## Arabidopsis thaliana FAB1D Putative 1-phosphatidylinositol-3-phosphate 5-kinase FAB1D

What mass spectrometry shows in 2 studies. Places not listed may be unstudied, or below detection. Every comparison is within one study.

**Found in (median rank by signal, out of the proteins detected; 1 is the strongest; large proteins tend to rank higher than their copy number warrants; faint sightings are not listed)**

- whole plant: no. 2400 of 10000 (1 study)

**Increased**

- nitrogen starvation vs control with nitrogen, in atg5 knockout [Arabidopsis thaliana plants]: 1.8x (n=4)
- nitrogen starvation vs control with nitrogen, in atg8 nine-gene mutant [Arabidopsis thaliana plants]: 1.8x (n=4)